## Alpha-1,3-mannosyl-glycoprotein 4-beta-N-acetylglucosaminyltransferase C (Mgat4c) in Mus musculus [Q9D306]

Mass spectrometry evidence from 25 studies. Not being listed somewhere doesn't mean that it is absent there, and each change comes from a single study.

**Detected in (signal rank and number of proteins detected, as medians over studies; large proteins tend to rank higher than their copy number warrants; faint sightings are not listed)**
- colon epithelium (Mus musculus with Citrobacter rodentium); no. 540 of 6300 (1 study)
- colon epithelial cells; no. 600 of 5800 (4 studies, 510 to 1000)
- intestinal epithelial cells; no. 790 of 7300 (1 study)
- proximal colon; no. 1500 of 5900 (1 study)
- small intestine epithelium; no. 1300 of 4900 (1 study)
- intestinal crypts; no. 1500 of 3800 (2 studies, 1000 to 1900)
- ileum; no. 2000 of 6100 (1 study)
- distal colon; no. 2300 of 6000 (1 study)
- cecum; no. 2000 of 4200 (1 study)
- large intestine; no. 2700 of 7300 (1 study)
- colon; no. 2100 of 3900 (9 studies, middle half 1100 to 2100)
- small intestine; no. 3100 of 6900 (1 study)
- intestine; no. 4800 of 8000 (1 study)

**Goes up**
- colon of adult C57BL/6 mice | DSS-induced colitis vs healthy control | 2.2x (n=2)
- EpCAM+ colonic epithelial cells sorted from distal colon of C57BL/6 mice | wild-type C. rodentium-attached cells (6 dpi) vs uninfected | 3.6x (n=3)
- EpCAM+ colonic epithelial cells sorted from distal colon of C57BL/6 mice | CRM12 C. rodentium-attached cells (6 dpi) vs uninfected | 3.8x (n=3)
- duodenum of adult MCPT5Cre x ST2f/f mast cell ST2 conditional knockout mice | Hpb infection (day 14) vs naive, in mast cell ST2 cKO mice | quantified only in cKO infected (n=4)
- intestinal epithelial cells isolated from the colon of mice | wild-type Citrobacter rodentium infection vs uninfected | 2.1x (n=2)